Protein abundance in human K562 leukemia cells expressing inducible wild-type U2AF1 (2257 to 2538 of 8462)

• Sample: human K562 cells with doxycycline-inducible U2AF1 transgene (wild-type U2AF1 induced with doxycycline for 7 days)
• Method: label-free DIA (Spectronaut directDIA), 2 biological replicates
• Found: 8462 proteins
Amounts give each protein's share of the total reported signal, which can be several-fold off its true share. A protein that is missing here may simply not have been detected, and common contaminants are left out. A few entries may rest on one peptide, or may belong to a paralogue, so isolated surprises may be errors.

• URM1, Ubiquitin-related modifier 1  78 ppm
• CLPP, ATP-dependent Clp protease proteolytic subunit, mitochondrial  78 ppm
• TIMM10, Mitochondrial import inner membrane translocase subunit Tim10  78 ppm
• GRK2, Beta-adrenergic receptor kinase 1  78 ppm
• EXOSC7, Exosome complex component RRP42  78 ppm
• C9orf78, Splicing factor C9orf78  78 ppm
• MRPS21, Small ribosomal subunit protein bS21m  78 ppm
• RRP8, Ribosomal RNA-processing protein 8  77 ppm
• RELA, Transcription factor p65  77 ppm
• NOB1, RNA-binding protein NOB1  77 ppm
• RHOT1, Mitochondrial Rho GTPase 1  77 ppm
• TP53RK, EKC/KEOPS complex subunit TP53RK  77 ppm
• PIN1, Peptidyl-prolyl cis-trans isomerase NIMA-interacting 1  77 ppm
• LRRFIP2, Leucine-rich repeat flightless-interacting protein 2  77 ppm
• CUL5, Cullin-5  77 ppm
• SIN3A, Paired amphipathic helix protein Sin3a  77 ppm
• LYRM7, Complex III assembly factor LYRM7  77 ppm
• DNM1, Dynamin-1  77 ppm
• SSR3, Translocon-associated protein subunit gamma  77 ppm
• KIF22, Kinesin-like protein KIF22  77 ppm
• GABARAPL2, Gamma-aminobutyric acid receptor-associated protein-like 2  77 ppm
• MESD, LRP chaperone MESD  77 ppm
• CFAP20, Cilia- and flagella-associated protein 20  77 ppm
• ARID3A, AT-rich interactive domain-containing protein 3A  77 ppm
• REEP5, Receptor expression-enhancing protein 5  77 ppm
• CPNE8, Copine-8  77 ppm
• TNKS1BP1, 182 kDa tankyrase-1-binding protein  77 ppm
• SMARCC2, SWI/SNF complex subunit SMARCC2  77 ppm
• FCGR2A, Low affinity immunoglobulin gamma Fc region receptor II-a  77 ppm
• SLC4A1AP, Kanadaptin  77 ppm
• CTBP1, C-terminal-binding protein 1  77 ppm
• PDLIM5, PDZ and LIM domain protein 5  77 ppm
• CHCHD4, Mitochondrial intermembrane space import and assembly protein 40  77 ppm
• PEX6, Peroxisomal ATPase PEX6  77 ppm
• PAPOLA, Poly(A) polymerase alpha  77 ppm
• CLINT1, Clathrin interactor 1  77 ppm
• FAM98A, Protein FAM98A  76 ppm
• PPP1R9B, Neurabin-2  76 ppm
• GTF2F1, General transcription factor IIF subunit 1  76 ppm
• INTS1, Integrator complex subunit 1  76 ppm
• CLIC4, Chloride intracellular channel protein 4  76 ppm
• BCR, Breakpoint cluster region protein  76 ppm
• ACSM3, Acyl-coenzyme A synthetase ACSM3, mitochondrial  76 ppm
• BAG3, BAG family molecular chaperone regulator 3  76 ppm
• NCBP2, Nuclear cap-binding protein subunit 2  76 ppm
• CDC16, Cell division cycle protein 16 homolog  76 ppm
• LDB1, LIM domain-binding protein 1  76 ppm
• RNF181, E3 ubiquitin-protein ligase RNF181  76 ppm
• PTP4A2, Protein tyrosine phosphatase type IVA 2  76 ppm
• F11R, Junctional adhesion molecule A  76 ppm
• MLLT11, Protein AF1q  76 ppm
• HERC4, Probable E3 ubiquitin-protein ligase HERC4  76 ppm
• SEC63, Translocation protein SEC63 homolog  76 ppm
• SLC2A1, Solute carrier family 2, facilitated glucose transporter member 1  76 ppm
• STAT3, Signal transducer and activator of transcription 3  76 ppm
• ACBD3, Golgi resident protein GCP60  76 ppm
• MRPS28, Small ribosomal subunit protein bS1m  76 ppm
• EHD3, EH domain-containing protein 3  76 ppm
• DTYMK, Thymidylate kinase  76 ppm
• GCSH, Glycine cleavage system H protein, mitochondrial  76 ppm
• VAMP8, Vesicle-associated membrane protein 8  76 ppm
• CHMP4A, Charged multivesicular body protein 4a  75 ppm
• CLASP1, CLIP-associating protein 1  75 ppm
• AUP1, Lipid droplet-regulating VLDL assembly factor AUP1  75 ppm
• INPPL1, Phosphatidylinositol 3,4,5-trisphosphate 5-phosphatase 2  75 ppm
• PRKCA, Protein kinase C alpha type  75 ppm
• YDJC, Carbohydrate deacetylase  75 ppm
• BST2, Bone marrow stromal antigen 2  75 ppm
• AAMDC, Mth938 domain-containing protein  75 ppm
• PKP3, Plakophilin-3  75 ppm
• WIPF1, WAS/WASL-interacting protein family member 1  75 ppm
• RMDN3, Regulator of microtubule dynamics protein 3  75 ppm
• SUPT5H, Transcription elongation factor SPT5  75 ppm
• GPHN, Gephyrin  75 ppm
• MPV17, Mitochondrial inner membrane protein Mpv17  75 ppm
• EHD4, EH domain-containing protein 4  75 ppm
• CNN2, Calponin-2  75 ppm
• CUL4B, Cullin-4B  75 ppm
• GPN1, GPN-loop GTPase 1  75 ppm
• CUL1, Cullin-1  75 ppm
• IGF2R, Cation-independent mannose-6-phosphate receptor  75 ppm
• POLR3A, DNA-directed RNA polymerase III subunit RPC1  75 ppm
• ROCK2, Rho-associated protein kinase 2  75 ppm
• DCAF13, DDB1- and CUL4-associated factor 13  75 ppm
• GOLPH3, Golgi phosphoprotein 3  75 ppm
• MT-ND3, NADH-ubiquinone oxidoreductase chain 3  75 ppm
• CSNK1A1, Casein kinase I isoform alpha  74 ppm
• SMARCD2, SWI/SNF-related matrix-associated actin-dependent regulator of chromatin subfamily D member 2  74 ppm
• PPP6R1, Serine/threonine-protein phosphatase 6 regulatory subunit 1  74 ppm
• ZMYND8, MYND-type zinc finger-containing chromatin reader ZMYND8  74 ppm
• DNTTIP2, Deoxynucleotidyltransferase terminal-interacting protein 2  74 ppm
• DFFA, DNA fragmentation factor subunit alpha  74 ppm
• MARK3, MAP/microtubule affinity-regulating kinase 3  74 ppm
• BID, BH3-interacting domain death agonist  74 ppm
• MAGOH, Protein mago nashi homolog  74 ppm
• REPIN1, DNA-binding protein REPIN1  74 ppm
• MT-ATP8, ATP synthase F(0) complex subunit 8  74 ppm
• MRPL9, Large ribosomal subunit protein bL9m  74 ppm
• GYG1, Glycogenin-1  74 ppm
• NBN, Nibrin  74 ppm
• POFUT1, GDP-fucose protein O-fucosyltransferase 1  74 ppm
• RRAS2, Ras-related protein R-Ras2  74 ppm
• NVL, Nuclear valosin-containing protein-like  74 ppm
• RDH14, Retinol dehydrogenase 14  74 ppm
• CFAP298, Cilia- and flagella-associated protein 298  74 ppm
• PPM1B, Protein phosphatase 1B  74 ppm
• FOXRED1, FAD-dependent oxidoreductase domain-containing protein 1  74 ppm
• MRPL2, Large ribosomal subunit protein uL2m  74 ppm
• PDE12, 2',5'-phosphodiesterase 12  74 ppm
• BAG5, BAG family molecular chaperone regulator 5  74 ppm
• CUX1, Homeobox protein cut-like 1  74 ppm
• RETREG3, Reticulophagy regulator 3  73 ppm
• PUM1, Pumilio homolog 1  73 ppm
• TRMT10C, tRNA methyltransferase 10 homolog C  73 ppm
• KIF14, Kinesin-like protein KIF14  73 ppm
• NDUFB5, NADH dehydrogenase [ubiquinone] 1 beta subcomplex subunit 5, mitochondrial  73 ppm
• HSP90AB4P, Putative heat shock protein HSP 90-beta 4  73 ppm
• VPS25, Vacuolar protein-sorting-associated protein 25  73 ppm
• LEO1, RNA polymerase-associated protein LEO1  73 ppm
• HDHD5, Haloacid dehalogenase-like hydrolase domain-containing 5  73 ppm
• COPS8, COP9 signalosome complex subunit 8  73 ppm
• ITGB1, Integrin beta-1  73 ppm
• C4BPA, C4b-binding protein alpha chain  73 ppm
• SP140L, Nuclear body protein SP140-like protein  73 ppm
• AASDHPPT, L-aminoadipate-semialdehyde dehydrogenase-phosphopantetheinyl transferase  73 ppm
• PPP1R10, Serine/threonine-protein phosphatase 1 regulatory subunit 10  73 ppm
• LAMTOR3, Ragulator complex protein LAMTOR3  73 ppm
• NUP50, Nuclear pore complex protein Nup50  73 ppm
• UFC1, Ubiquitin-fold modifier-conjugating enzyme 1  73 ppm
• PRP4K, Serine/threonine-protein kinase PRP4 homolog  73 ppm
• DLGAP5, Disks large-associated protein 5  73 ppm
• SCRIB, Protein scribble homolog  73 ppm
• RAB8B, Ras-related protein Rab-8B  73 ppm
• PXMP2, Peroxisomal membrane protein 2  73 ppm
• MIX23, Protein MIX23  73 ppm
• ABT1, Activator of basal transcription 1  73 ppm
• CYB5R1, NADH-cytochrome b5 reductase 1  72 ppm
• RBM27, RNA-binding protein 27  72 ppm
• ACADS, Short-chain specific acyl-CoA dehydrogenase, mitochondrial  72 ppm
• SLC43A3, Equilibrative nucleobase transporter 1  72 ppm
• MRPL55, Large ribosomal subunit protein mL55  72 ppm
• CYB5B, Cytochrome b5 type B  72 ppm
• CHAF1B, Chromatin assembly factor 1 subunit B  72 ppm
• MCAT, Malonyl-CoA-acyl carrier protein transacylase, mitochondrial  72 ppm
• SMYD5, Protein-lysine N-trimethyltransferase SMYD5  72 ppm
• GPD2, Glycerol-3-phosphate dehydrogenase, mitochondrial  72 ppm
• BRI3BP, BRI3-binding protein  72 ppm
• ACAA1, 3-ketoacyl-CoA thiolase, peroxisomal  72 ppm
• MMUT, Methylmalonyl-CoA mutase, mitochondrial  72 ppm
• ZW10, Centromere/kinetochore protein zw10 homolog  72 ppm
• PRC1, Protein regulator of cytokinesis 1  72 ppm
• SMN1, Survival motor neuron protein  72 ppm
• TMT1A, Thiol S-methyltransferase TMT1A  72 ppm
• MRPS7, Small ribosomal subunit protein uS7m  72 ppm
• CEP170, Centrosomal protein of 170 kDa  72 ppm
• CLASP2, CLIP-associating protein 2  72 ppm
• ATP2B1, Plasma membrane calcium-transporting ATPase 1  72 ppm
• POLDIP2, Polymerase delta-interacting protein 2  72 ppm
• TLE3, Transducin-like enhancer protein 3  72 ppm
• PTK2, Focal adhesion kinase 1  72 ppm
• TRAPPC8, Trafficking protein particle complex subunit 8  72 ppm
• COX7B, Cytochrome c oxidase subunit 7B, mitochondrial  72 ppm
• NUP188, Nucleoporin NUP188  72 ppm
• PRKACA, cAMP-dependent protein kinase catalytic subunit alpha  71 ppm
• NCOR2, Nuclear receptor corepressor 2  71 ppm
• SHTN1, Shootin-1  71 ppm
• THUMPD3, tRNA (guanine(6)-N(2))-methyltransferase THUMP3  71 ppm
• GTF3C4, General transcription factor 3C polypeptide 4  71 ppm
• POLR1A, DNA-directed RNA polymerase I subunit RPA1  71 ppm
• PEPD, Xaa-Pro dipeptidase  71 ppm
• DDX52, Probable ATP-dependent RNA helicase DDX52  71 ppm
• RAMAC, RNA guanine-N7 methyltransferase activating subunit  71 ppm
• PLCH1, 1-phosphatidylinositol 4,5-bisphosphate phosphodiesterase eta-1  71 ppm
• MICAL2, [F-actin]-monooxygenase MICAL2  71 ppm
• EXOSC5, Exosome complex component RRP46  71 ppm
• TBCD, Tubulin-specific chaperone D  71 ppm
• ZNF512, Zinc finger protein 512  71 ppm
• HMGN5, High mobility group nucleosome-binding domain-containing protein 5  71 ppm
• NES, Nestin  71 ppm
• ATP6V0A1, V-type proton ATPase 116 kDa subunit a 1  71 ppm
• CTH, Cystathionine gamma-lyase  71 ppm
• CPPED1, Serine/threonine-protein phosphatase CPPED1  71 ppm
• EMC8, ER membrane protein complex subunit 8  71 ppm
• NLE1, Notchless protein homolog 1  71 ppm
• METTL1, tRNA (guanine-N(7)-)-methyltransferase  71 ppm
• TIMM8A, Mitochondrial import inner membrane translocase subunit Tim8 A  71 ppm
• UTP3, Something about silencing protein 10  71 ppm
• ERMP1, Endoplasmic reticulum metallopeptidase 1  71 ppm
• PDCD2L, Programmed cell death protein 2-like  71 ppm
• CUTC, Copper homeostasis protein cutC homolog  71 ppm
• SCARB2, Lysosome membrane protein 2  71 ppm
• TRMT1, tRNA (guanine(26)-N(2))-dimethyltransferase  71 ppm
• RNF114, E3 ubiquitin-protein ligase RNF114  71 ppm
• RBM4, RNA-binding protein 4  71 ppm
• MRPL20, Large ribosomal subunit protein bL20m  71 ppm
• FRG1, Protein FRG1  71 ppm
• NDC1, Nucleoporin NDC1  71 ppm
• MOB4, MOB-like protein phocein  71 ppm
• TRIM33, E3 ubiquitin-protein ligase TRIM33  71 ppm
• IRF2BP2, Interferon regulatory factor 2-binding protein 2  70 ppm
• PELO, Protein pelota homolog  70 ppm
• FYCO1, FYVE and coiled-coil domain-containing protein 1  70 ppm
• DRG2, Developmentally-regulated GTP-binding protein 2  70 ppm
• ZNF318, Zinc finger protein 318  70 ppm
• TRIR, Telomerase RNA component interacting RNase  70 ppm
• CDK7, Cyclin-dependent kinase 7  70 ppm
• DCTN3, Dynactin subunit 3  70 ppm
• PXN, Paxillin  70 ppm
• POLG, DNA polymerase subunit gamma-1  70 ppm
• ROMO1, Reactive oxygen species modulator 1  70 ppm
• TFCP2, Alpha-globin transcription factor CP2  70 ppm
• PITPNB, Phosphatidylinositol transfer protein beta isoform  70 ppm
• ARHGAP1, Rho GTPase-activating protein 1  70 ppm
• TTC27, Tetratricopeptide repeat protein 27  70 ppm
• KDM3B, Lysine-specific demethylase 3B  70 ppm
• AGO2, Protein argonaute-2  70 ppm
• CDC34, Ubiquitin-conjugating enzyme E2 R1  69 ppm
• MAPK3, Mitogen-activated protein kinase 3  69 ppm
• PLCB3, 1-phosphatidylinositol 4,5-bisphosphate phosphodiesterase beta-3  69 ppm
• MAP4K4, Mitogen-activated protein kinase kinase kinase kinase 4  69 ppm
• CCDC86, Coiled-coil domain-containing protein 86  69 ppm
• PPIP5K1, Inositol hexakisphosphate and diphosphoinositol-pentakisphosphate kinase 1  69 ppm
• SYT4, Synaptotagmin-4  69 ppm
• HYPK, Huntingtin-interacting protein K  69 ppm
• TRIP10, Cdc42-interacting protein 4  69 ppm
• SEC24A, Protein transport protein Sec24A  69 ppm
• KEAP1, Kelch-like ECH-associated protein 1  69 ppm
• DCTD, Deoxycytidylate deaminase  69 ppm
• PDS5A, Sister chromatid cohesion protein PDS5 homolog A  69 ppm
• SUGP2, SURP and G-patch domain-containing protein 2  69 ppm
• CRK, Adapter molecule crk  69 ppm
• PDK1, [Pyruvate dehydrogenase (acetyl-transferring)] kinase isozyme 1, mitochondrial  69 ppm
• GALM, Galactose mutarotase  69 ppm
• RAB13, Ras-related protein Rab-13  69 ppm
• COG5, Conserved oligomeric Golgi complex subunit 5  69 ppm
• FIS1, Mitochondrial fission 1 protein  69 ppm
• ARL6IP1, ADP-ribosylation factor-like protein 6-interacting protein 1  69 ppm
• DERPC, Decreased expression in renal and prostate cancer protein  69 ppm
• MPC2, Mitochondrial pyruvate carrier 2  69 ppm
• ORC2, Origin recognition complex subunit 2  69 ppm
• GGA2, ADP-ribosylation factor-binding protein GGA2  69 ppm
• MRM1, rRNA methyltransferase 1, mitochondrial  69 ppm
• PCCB, Propionyl-CoA carboxylase beta chain, mitochondrial  69 ppm
• ANO6, Anoctamin-6  69 ppm
• CD55, Complement decay-accelerating factor  69 ppm
• LRBA, Lipopolysaccharide-responsive and beige-like anchor protein  69 ppm
• ISG15, Ubiquitin-like protein ISG15  69 ppm
• KYAT3, Kynurenine--oxoglutarate transaminase 3  68 ppm
• PHKB, Phosphorylase b kinase regulatory subunit beta  68 ppm
• SVIP, Small VCP/p97-interacting protein  68 ppm
• CMIP, C-Maf-inducing protein  68 ppm
• MRRF, Ribosome-recycling factor, mitochondrial  68 ppm
• TRAM1, Translocating chain-associated membrane protein 1  68 ppm
• MRPL18, Large ribosomal subunit protein uL18m  68 ppm
• DUSP12, Dual specificity protein phosphatase 12  68 ppm
• YLPM1, YLP motif-containing protein 1  68 ppm
• MRPL14, Large ribosomal subunit protein uL14m  68 ppm
• MRPS11, Small ribosomal subunit protein uS11m  68 ppm
• SBNO2, Protein strawberry notch homolog 2  68 ppm
• TFB1M, Dimethyladenosine transferase 1, mitochondrial  68 ppm
• CSTF2T, Cleavage stimulation factor subunit 2 tau variant  68 ppm
• PC, Pyruvate carboxylase, mitochondrial  68 ppm
• THEM6, Protein THEM6  68 ppm
• INTS11, Integrator complex subunit 11  68 ppm
• RASGRF2, Ras-specific guanine nucleotide-releasing factor 2  68 ppm
• VKORC1L1, Vitamin K epoxide reductase complex subunit 1-like protein 1  68 ppm
• KSR1, Kinase suppressor of Ras 1  68 ppm
• CDCA8, Borealin  68 ppm
• QNG1, Queuosine 5'-phosphate N-glycosylase/hydrolase  68 ppm
• POP1, Ribonucleases P/MRP protein subunit POP1  68 ppm
• CEP43, Centrosomal protein 43  67 ppm
• SMAD2, Mothers against decapentaplegic homolog 2  67 ppm
• DNAJB11, DnaJ homolog subfamily B member 11  67 ppm
• TTC3, E3 ubiquitin-protein ligase TTC3  67 ppm
• PIH1D1, PIH1 domain-containing protein 1  67 ppm
• CPNE1, Copine-1  67 ppm
• CCNH, Cyclin-H  67 ppm
• UBQLN4, Ubiquilin-4  67 ppm
• LSM14A, Protein LSM14 homolog A  67 ppm
• POLR1B, DNA-directed RNA polymerase I subunit RPA2  67 ppm
• SPR, Sepiapterin reductase  67 ppm
• MRPL50, Large ribosomal subunit protein mL50  67 ppm